Title: Effect of etoposide on proteins co-purifying with FLAG-tagged CHTF18 in human MDA-MB-231 breast cancer cells

FLAG-tagged CHTF18 was purified from MDA-MB-231 breast cancer cells with or without etoposide treatment, and the two sets of pull-downs were compared. CHTF18 is part of an alternative replication factor C complex that loads PCNA and supports sister chromatid cohesion. Etoposide poisons topoisomerase II, trapping it covalently on DNA.

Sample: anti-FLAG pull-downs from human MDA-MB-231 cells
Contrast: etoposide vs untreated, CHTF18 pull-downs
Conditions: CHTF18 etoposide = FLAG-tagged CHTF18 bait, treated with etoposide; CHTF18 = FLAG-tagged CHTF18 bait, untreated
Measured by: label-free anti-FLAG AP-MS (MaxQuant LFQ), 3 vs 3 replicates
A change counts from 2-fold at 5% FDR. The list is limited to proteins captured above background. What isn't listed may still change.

Of 550 proteins tested, 2 were higher and none lower in “CHTF18 etoposide” than in “CHTF18”.

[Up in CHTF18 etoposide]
TOP2A (DNA topoisomerase 2-alpha) [P11388]: 6.7-fold; MKI67 (Proliferation marker protein Ki-67) [P46013]: 3.5-fold.

Topoisomerase II alpha, the direct target of etoposide, is recovered more with CHTF18 after treatment, as is the chromosome-associated protein Ki-67.